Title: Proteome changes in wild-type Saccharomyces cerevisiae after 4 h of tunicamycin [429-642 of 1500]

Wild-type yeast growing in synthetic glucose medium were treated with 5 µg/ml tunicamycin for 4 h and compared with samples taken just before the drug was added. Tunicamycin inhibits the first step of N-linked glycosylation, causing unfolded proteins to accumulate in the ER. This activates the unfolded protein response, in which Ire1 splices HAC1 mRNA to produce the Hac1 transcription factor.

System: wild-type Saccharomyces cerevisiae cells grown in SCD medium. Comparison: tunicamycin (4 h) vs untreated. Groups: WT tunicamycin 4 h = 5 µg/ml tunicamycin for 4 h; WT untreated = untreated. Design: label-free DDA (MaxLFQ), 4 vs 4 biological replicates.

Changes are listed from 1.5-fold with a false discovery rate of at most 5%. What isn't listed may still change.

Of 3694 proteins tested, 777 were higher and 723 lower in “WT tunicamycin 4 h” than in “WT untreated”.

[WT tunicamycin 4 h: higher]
Zinc-dependent endopolyphosphatase (PPN2) [P40152] | 3.9×, 4/4 agree
Uncharacterized protein YNL134C (YNL134C) [P53912] | 3.9×, 4/4 agree
Uncharacterized protein YBR085C-A (YBR085C-A) [O43137] | 3.9×, 4/4 agree
UPF0744 protein YSC83 (YSC83) [P32792] | 3.9×, 4/4 agree
Protein disulfide-isomerase MPD1 (MPD1) [Q12404] | 3.9×, 4/4 agree
Mitochondrial outer membrane protein OM14 (OM14) [P38325] | 3.9×, 4/4 agree
Autophagy-related protein 18 (ATG18) [P43601] | 3.9×, 4/4 agree
Vacuolar serine-type carboxypeptidase ATG42 (ATG42) [P38109] | 3.9×, 4/4 agree
Flavin carrier protein 2 (FLC2) [P39719] | 3.9×, 4/4 agree
Carbonic anhydrase (NCE103) [P53615] | 3.8×, 4/4 agree
Lipid droplet hydrolase 1 (LDH1) [P38139] | 3.8×, 4/4 agree
Serine/threonine-protein kinase CAK1 (CAK1) [P43568] | 3.8×, 4/4 agree
Syntaxin PEP12 (PEP12) [P32854] | 3.8×, 4/4 agree
ADP-ribosylation factor-binding protein GGA1 (GGA1) [Q06336] | 3.8×, 4/4 agree
DER1-like family member protein 1 (DFM1) [Q12743] | 3.8×, 4/4 agree
Glutamine--fructose-6-phosphate aminotransferase [isomerizing] (GFA1) [P14742] | 3.7×, 4/4 agree
Putative nitroreductase HBN1 (HBN1) [Q96VH4] | 3.7×, 4/4 agree
Phosphopantothenoylcysteine decarboxylase subunit VHS3 (VHS3) [Q08438] | 3.7×, 4/4 agree
Uncharacterized trans-sulfuration enzyme YHR112C (YHR112C) [P38716] | 3.7×, 4/4 agree
Trehalose-phosphatase (TPS2) [P31688] | 3.7×, 4/4 agree
Heme-binding protein HMX1 (HMX1) [P32339] | 3.6×, 4/4 agree
Pre-mRNA-splicing factor CWC25 (CWC25) [P53854] | 3.6×, 4/4 agree
Mannosyl phosphorylinositol ceramide synthase regulatory protein CSG2 (CSG2) [P35206] | 3.6×, 4/4 agree
Endoplasmic reticulum transmembrane protein 1 (YET1) [P35723] | 3.5×, 4/4 agree
Hexokinase-1 (HXK1) [P04806] | 3.5×, 4/4 agree
Transposon Ty2-C Gag polyprotein (TY2A-C) [P25383] | 3.5×, 4/4 agree
Putative glutamine amidotransferase YLR126C (YLR126C) [Q12288] | 3.5×, 4/4 agree
Killer toxin-resistance protein 5 (KRE5) [P22023] | 3.5×, 4/4 agree
Uncharacterized protein YMR315W (YMR315W) [Q04869] | 3.5×, 4/4 agree
Heat shock transcription factor (HSF1) [P10961] | 3.5×, 4/4 agree
Kynureninase (BNA5) [Q05979] | 3.5×, 4/4 agree
Membrane-anchored lipid-binding protein LAM5 (LAM5) [P43560] | 3.5×, 4/4 agree
WD repeat-containing protein YPL247C (YPL247C) [Q12523] | 3.5×, 4/4 agree
m7GpppX diphosphatase (DCS1) [Q06151] | 3.5×, 4/4 agree
Aromatic amino acid aminotransferase 2 (ARO9) [P38840] | 3.5×, 4/4 agree
mRNA cleavage and polyadenylation factor CLP1 (CLP1) [Q08685] | 3.4×, 4/4 agree
Ornithine aminotransferase (CAR2) [P07991] | 3.4×, 4/4 agree
Heat shock protein 70 homolog LHS1 (LHS1) [P36016] | 3.4×, 4/4 agree
Uncharacterized vacuolar membrane protein YNL115C (YNL115C) [P53925] | 3.4×, 4/4 agree
Glutaredoxin-1 (GRX1) [P25373] | 3.4×, 4/4 agree
Hydroxyacylglutathione hydrolase, mitochondrial (GLO4) [Q12320] | 3.4×, 4/4 agree
Proline-rich protein HUA1 (HUA1) [P40325] | 3.3×, 4/4 agree
Uncharacterized protein YLR460C (YLR460C/YCR102C) [P54007] | 3.3×, 4/4 agree
Ubiquitin-conjugating enzyme E2-24 kDa (UBC8) [P28263] | 3.3×, 4/4 agree
D-arabinose dehydrogenase [NAD(P)+] heavy chain (ARA1) [P38115] | 3.3×, 4/4 agree
Succinate dehydrogenase [ubiquinone] cytochrome b small subunit, mitochondrial (SDH4) [P37298] | 3.3×, 4/4 agree
Dual specificity protein kinase YAK1 (YAK1) [P14680] | 3.3×, 4/4 agree
Protein BCH2 (BCH2) [P36122] | 3.3×, 4/4 agree
Probable quinone oxidoreductase (ZTA1) [P38230] | 3.3×, 4/4 agree
Uncharacterized protein YDR476C (YDR476C) [Q03362] | 3.2×, 4/4 agree
Prenylated Rab acceptor 1 (YIP3) [P53633] | 3.2×, 4/4 agree
Peroxisomal ATPase PEX6 (PEX6) [P33760] | 3.2×, 4/4 agree
Probable circularly permuted 1,3-beta-glucanase TOS1 (TOS1) [P38288] | 3.2×, 4/4 agree
Autophagy-related protein 20 (ATG20) [Q07528] | 3.2×, 4/4 agree
Serine/threonine-protein kinase PSK1 (PSK1) [P31374] | 3.2×, 4/4 agree
Peroxiredoxin TSA1 (TSA1) [P34760] | 3.2×, 4/4 agree
cAMP-dependent protein kinase type 2 (TPK2) [P06245] | 3.2×, 4/4 agree
Manganese resistance protein MNR2 (MNR2) [P35724] | 3.2×, 4/4 agree
Uncharacterized protein MRP8 (MRP8) [P35719] | 3.2×, 4/4 agree
Fatty aldehyde dehydrogenase HFD1 (HFD1) [Q04458] | 3.1×, 4/4 agree
Myosin-3 (MYO3) [P36006] | 3.1×, 4/4 agree
NADPH-dependent methylglyoxal reductase GRE2 (GRE2) [Q12068] | 3.1×, 4/4 agree
Nucleoside diphosphate kinase (YNK1) [P36010] | 3.1×, 4/4 agree
Oxalate--CoA ligase (PCS60) [P38137] | 3.1×, 4/4 agree
Vacuolar transporter chaperone 3 complex subunit 3 (VTC3) [Q02725] | 3.1×, 4/4 agree
Mitogen-activated protein kinase SLT2/MPK1 (SLT2) [Q00772] | 3×, 4/4 agree
GTPase-activating protein GYP5 (GYP5) [Q12344] | 3×, 4/4 agree
GID complex subunit 8 (GID8) [P40208] | 3×, 4/4 agree
Membrane-anchored lipid-binding protein SIP3 (SIP3) [P38717] | 3×, 4/4 agree
Dol-P-Man:Man(7)GlcNAc(2)-PP-Dol alpha-1,6-mannosyltransferase (ALG12) [P53730] | 3×, 4/4 agree
NADPH dehydrogenase 2 (OYE2) [Q03558] | 3×, 4/4 agree
Outer mitochondrial transmembrane helix translocase (MSP1) [P28737] | 3×, 4/4 agree
Protein PET10 (PET10) [P36139] | 3×, 4/4 agree
ERAD-associated E3 ubiquitin-protein ligase component HRD3 (HRD3) [Q05787] | 3×, 4/4 agree
Uncharacterized protein YBR053C (YBR053C) [P38235] | 3×, 4/4 agree
Putative pyridoxal reductase (YPR127W) [Q06494] | 3×, 4/4 agree
Carboxypeptidase Y-deficient protein 8 (PEP8) [P40335] | 2.9×, 4/4 agree
Succinate dehydrogenase [ubiquinone] iron-sulfur subunit, mitochondrial (SDH2) [P21801] | 2.9×, 4/4 agree
Ubiquitin-like modifier-activating enzyme ATG7 (ATG7) [P38862] | 2.9×, 4/4 agree
Saccharopepsin (PEP4) [P07267] | 2.9×, 4/4 agree
Diadenosine 5',5'''-P1,P4-tetraphosphate phosphorylase 2 (APA2) [P22108] | 2.9×, 4/4 agree
Acyl-CoA-binding protein (ACB1) [P31787] | 2.9×, 4/4 agree
Heat shock protein 78, mitochondrial (HSP78) [P33416] | 2.9×, 4/4 agree
Homocysteine/cysteine synthase (MET17) [P06106] | 2.9×, 4/4 agree
Cytochrome c peroxidase, mitochondrial (CCP1) [P00431] | 2.9×, 4/4 agree
Initiation-specific alpha-1,6-mannosyltransferase (OCH1) [P31755] | 2.9×, 4/4 agree
Probable 26S proteasome regulatory subunit p27 (NAS2) [P40555] | 2.9×, 4/4 agree
Protein AST2 (AST2) [P39945] | 2.9×, 4/4 agree
Peroxisomal membrane protein PEX30 (PEX30) [Q06169] | 2.9×, 4/4 agree
Oxidation resistance protein 1 (OXR1) [Q08952] | 2.9×, 4/4 agree
Vacuolar amino acid transporter 6 (AVT6) [P40074] | 2.8×, 4/4 agree
Endoplasmic reticulum transmembrane protein 3 (YET3) [Q07451] | 2.8×, 4/4 agree
Putative aryl-alcohol dehydrogenase AAD16 (AAD16) [Q02895] | 2.8×, 4/4 agree
Adenylyl-sulfate kinase (MET14) [Q02196] | 2.8×, 4/4 agree
Vacuolar protein sorting-associated protein 64 (VPS64) [Q03944] | 2.8×, 4/4 agree
Peroxisomal acyl-coenzyme A thioester hydrolase 1 (TES1) [P41903] | 2.8×, 4/4 agree
Probable phospholipase YOR022C, mitochondrial (YOR022C) [Q12204] | 2.8×, 4/4 agree
Alpha-1,2 mannosyltransferase KTR1 (KTR1) [P27810] | 2.8×, 4/4 agree
Uncharacterized RNA-binding protein YGR250C (YGR250C) [P53316] | 2.8×, 4/4 agree
Fructose-2,6-bisphosphatase (FBP26) [P32604] | 2.8×, 4/4 agree
Inclusion body clearance protein IML2 (IML2) [P47031] | 2.8×, 4/4 agree
Vacuolar segregation protein 7 (VAC7) [P53950] | 2.7×, 4/4 agree
Serine/threonine-protein kinase RIM11/MSD1 (RIM11) [P38615] | 2.7×, 4/4 agree
Vacuolar aminopeptidase 1 (APE1) [P14904] | 2.7×, 4/4 agree
Ubiquitin ligase complex F-box protein UFO1 (UFO1) [Q04511] | 2.7×, 4/4 agree
Rotenone-insensitive NADH-ubiquinone oxidoreductase, mitochondrial (NDI1) [P32340] | 2.7×, 4/4 agree
Protein PET54 (PET54) [P10834] | 2.7×, 4/4 agree

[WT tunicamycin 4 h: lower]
Uncharacterized protein YCR043C (YCR043C) [P25361] | 2.4×, 4/4 agree
Nuclear GTP-binding protein NUG1 (NUG1) [P40010] | 2.4×, 4/4 agree
ATP-dependent rRNA helicase SPB4 (SPB4) [P25808] | 2.4×, 4/4 agree
Large ribosomal subunit protein eL37A (RPL37A) [P49166] | 2.4×, 4/4 agree
C-4 methylsterol oxidase ERG25 (ERG25) [P53045] | 2.4×, 4/4 agree
Homoaconitase, mitochondrial (LYS4) [P49367] | 2.4×, 4/4 agree
Pre-mRNA-splicing factor PRP11 (PRP11) [Q07350] | 2.4×, 2/2 agree
Protein TEM1 (TEM1) [P38987] | 2.4×, 2/2 agree
Transposon Ty1-MR1 Gag-Pol polyprotein (TY1B-MR1) [Q04214] | 2.4×, 4/4 agree
Protein WHI4 (WHI4) [Q07655] | 2.3×, 4/4 agree
U3 small nucleolar RNA-associated protein MPP10 (MPP10) [P47083] | 2.3×, 4/4 agree
Protein YRO2 (YRO2) [P38079] | 2.3×, 3/3 agree
Ribosome biogenesis protein BMS1 (BMS1) [Q08965] | 2.3×, 4/4 agree
U3 small nucleolar RNA-associated protein 13 (UTP13) [Q05946] | 2.3×, 4/4 agree
Transcription regulatory protein SNF2 (SNF2) [P22082] | 2.3×, 4/4 agree
Small ribosomal subunit protein eS7B (RPS7B) [P48164] | 2.3×, 4/4 agree
Small ribosomal subunit protein uS19 (RPS15) [Q01855] | 2.3×, 4/4 agree
Argininosuccinate synthase (ARG1) [P22768] | 2.3×, 4/4 agree
tRNA (guanine-N(7)-)-methyltransferase non-catalytic subunit TRM82 (TRM82) [Q03774] | 2.3×, 4/4 agree
ATP-dependent RNA helicase HAS1 (HAS1) [Q03532] | 2.3×, 4/4 agree
2-isopropylmalate synthase 2, mitochondrial (LEU9) [Q12166] | 2.3×, 4/4 agree
Ribosome biogenesis protein BRX1 (BRX1) [Q08235] | 2.3×, 4/4 agree
N-alpha-acetyltransferase NAT5 (NAT5) [Q08689] | 2.3×, 4/4 agree
Lanosterol 14-alpha demethylase CYP51 (ERG11) [P10614] | 2.3×, 4/4 agree
Homocitrate dehydratase, mitochondrial (ACO2) [P39533] | 2.3×, 4/4 agree
Fe-S cluster assembly protein DRE2 (DRE2) [P36152] | 2.2×, 4/4 agree
Acyl-CoA desaturase 1 (OLE1) [P21147] | 2.2×, 4/4 agree
Nucleolar complex protein 14 (NOP14) [Q99207] | 2.2×, 4/4 agree
S-adenosylmethionine permease SAM3 (SAM3) [Q08986] | 2.2×, 4/4 agree
Mediator of replication checkpoint protein 1 (MRC1) [P25588] | 2.2×, 2/2 agree
Ribosome assembly protein 4 (RSA4) [P25382] | 2.2×, 4/4 agree
KRR1 small subunit processome component (KRR1) [P25586] | 2.2×, 4/4 agree
U3 small nucleolar ribonucleoprotein protein IMP4 (IMP4) [P53941] | 2.2×, 4/4 agree
Dihydroorotate dehydrogenase (fumarate) (URA1) [P28272] | 2.2×, 4/4 agree
ATP-dependent RNA helicase DBP3 (DBP3) [P20447] | 2.2×, 4/4 agree
Ribosome assembly factor MRT4 (MRT4) [P33201] | 2.2×, 4/4 agree
ATP-dependent RNA helicase DBP7 (DBP7) [P36120] | 2.2×, 4/4 agree
Hypoxanthine-guanine phosphoribosyltransferase (HPT1) [Q04178] | 2.2×, 4/4 agree
25S rRNA (uridine(2843)-N(3))-methyltransferase (BMT6) [Q12291] | 2.2×, 4/4 agree
Vacuolar zinc transporter ZRC1 (ZRC1) [P20107] | 2.2×, 4/4 agree
Nucleolar protein 6 (NOP6) [Q07623] | 2.2×, 4/4 agree
Putative methyltransferase YMR310C (YMR310C) [Q04867] | 2.2×, 4/4 agree
Transcriptional repressor OPI1 (OPI1) [P21957] | 2.2×, 2/2 agree
Ribosome biogenesis protein YTM1 (YTM1) [Q12024] | 2.2×, 4/4 agree
CDC48-associated ubiquitin-like/zinc finger protein 1 (CUZ1) [P53899] | 2.2×, 4/4 agree
Myo-inositol transporter 1 (ITR1) [P30605] | 2.2×, 4/4 agree
Ribosome biogenesis protein MAK21 (MAK21) [Q12176] | 2.2×, 4/4 agree
Ribosome-interacting GTPase 1 (RBG1) [P39729] | 2.2×, 4/4 agree
Uracil phosphoribosyltransferase (FUR1) [P18562] | 2.2×, 4/4 agree
Alcohol dehydrogenase 5 (ADH5) [P38113] | 2.2×, 4/4 agree
Large ribosomal subunit protein eL33B (RPL33B) [P41056] | 2.2×, 4/4 agree
Protein KRI1 (KRI1) [P42846] | 2.2×, 4/4 agree
Essential nuclear protein 1 (ENP1) [P38333] | 2.2×, 4/4 agree
Phospho-2-dehydro-3-deoxyheptonate aldolase, tyrosine-inhibited (ARO4) [P32449] | 2.2×, 4/4 agree
rRNA processing protein RCL1 (RCL1) [Q08096] | 2.2×, 4/4 agree
Protein MUM2 (MUM2) [P38236] | 2.2×, 4/4 agree
Congo red hypersensitive protein 2 (UTR2) [P32623] | 2.2×, 4/4 agree
DNA-directed RNA polymerase III subunit RPC3 (RPC82) [P32349] | 2.2×, 4/4 agree
RNA-binding protein VTS1 (VTS1) [Q08831] | 2.1×, 2/2 agree
Adenine phosphoribosyltransferase 1 (APT1) [P49435] | 2.1×, 4/4 agree
Flavohemoprotein (YHB1) [P39676] | 2.1×, 4/4 agree
Kinetochore-associated protein NNF1 (NNF1) [P47149] | 2.1×, 3/3 agree
Ribosomal RNA-processing protein 9 (RRP9) [Q06506] | 2.1×, 4/4 agree
Pre-rRNA-processing protein IPI3 (IPI3) [P53877] | 2.1×, 4/4 agree
Ribosome assembly protein RRB1 (RRB1) [Q04225] | 2.1×, 4/4 agree
DNA-directed RNA polymerase III subunit RPC7 (RPC31) [P17890] | 2.1×, 4/4 agree
Partitioning protein REP2 (REP2) [P03872] | 2.1×, 4/4 agree
60S ribosomal export protein NMD3 (NMD3) [P38861] | 2.1×, 4/4 agree
Guanine nucleotide-binding protein subunit gamma (STE18) [P18852] | 2.1×, 3/3 agree
2-(3-amino-3-carboxypropyl)histidine synthase subunit 2 (DPH2) [P32461] | 2.1×, 4/4 agree
Putative uridine kinase DAS2 (DAS2) [Q12084] | 2.1×, 3/3 agree
Mitochondrial import inner membrane translocase subunit TIM14 (PAM18) [Q07914] | 2.1×, 4/4 agree
H/ACA ribonucleoprotein complex subunit NOP10 (NOP10) [Q6Q547] | 2.1×, 4/4 agree
U3 small nucleolar RNA-associated protein 6 (UTP6) [Q02354] | 2.1×, 4/4 agree
GMP synthase [glutamine-hydrolyzing] (GUA1) [P38625] | 2.1×, 4/4 agree
Histone H1 (HHO1) [P53551] | 2.1×, 4/4 agree
Squalene epoxidase ERG1 (ERG1) [P32476] | 2.1×, 4/4 agree
60S ribosome subunit biogenesis protein NIP7 (NIP7) [Q08962] | 2.1×, 4/4 agree
Glucan endo-1,3-beta-D-glucosidase 1 (DSE4) [P53753] | 2.1×, 4/4 agree
tRNA (32-2'-O)-methyltransferase regulator TRM732 (TRM732) [Q03496] | 2.1×, 4/4 agree
Ureidoglycolate lyase (DAL3) [P32459] | 2.1×, 4/4 agree
CTP synthase 1 (URA7) [P28274] | 2.1×, 4/4 agree
NAD-dependent histone deacetylase SIR2 (SIR2) [P06700] | 2.1×, 4/4 agree
Uncharacterized protein YCR016W (YCR016W) [P25617] | 2.1×, 4/4 agree
Histidine biosynthesis trifunctional protein (HIS4) [P00815] | 2.1×, 4/4 agree
Carrier protein YMC2, mitochondrial (YMC2) [P38087] | 2.1×, 4/4 agree
60S ribosome subunit biogenesis protein NOP8 (NOP8) [Q08287] | 2.1×, 4/4 agree
Methionine aminopeptidase 1 (MAP1) [Q01662] | 2.1×, 4/4 agree
Acetylornithine aminotransferase, mitochondrial (ARG8) [P18544] | 2.1×, 4/4 agree
Large ribosomal subunit protein eL24B (RPL24B) [P24000] | 2.1×, 4/4 agree
DNA replication complex GINS protein PSF2 (PSF2) [P40359] | 2.1×, 3/3 agree
Pescadillo homolog (NOP7) [P53261] | 2.1×, 4/4 agree
Small ribosomal subunit protein eS28A (RPS28A/RPS28B) [Q3E7X9] | 2.1×, 4/4 agree
tRNA (guanine(10)-N(2))-methyltransferase (TRM11) [Q12463] | 2.1×, 4/4 agree
S-adenosyl-L-methionine-dependent tRNA 4-demethylwyosine synthase (TYW1) [Q08960] | 2.1×, 4/4 agree
tRNA (guanine(26)-N(2))-dimethyltransferase, mitochondrial (TRM1) [P15565] | 2.1×, 4/4 agree
Small ribosomal subunit protein uS2A (RPS0A) [P32905] | 2×, 4/4 agree
Large ribosomal subunit protein uL14B (RPL23B/RPL23A) [P0CX42] | 2×, 4/4 agree
Serine/arginine (SR)-type shuttling mRNA binding protein GBP2 (GBP2) [P25555] | 2×, 4/4 agree
Adenosine kinase (ADO1) [P47143] | 2×, 4/4 agree
2-(3-amino-3-carboxypropyl)histidine synthase subunit 1 (DPH1) [P40487] | 2×, 4/4 agree
Uncharacterized protein YNL050C (YNL050C) [P53952] | 2×, 3/3 agree
Serine/threonine-protein kinase BCK1/SLK1/SSP31 (BCK1) [Q01389] | 2×, 2/2 agree
Vacuole transporter chaperone complex subunit 5 (VTC5) [P38966] | 2×, 4/4 agree
Large ribosomal subunit protein uL24B (RPL26B) [P53221] | 2×, 4/4 agree
Protein AIR1 (AIR1) [P40507] | 2×, 2/2 agree
Small ribosomal subunit protein eS19B (RPS19B/RPS19A) [P07281] | 2×, 4/4 agree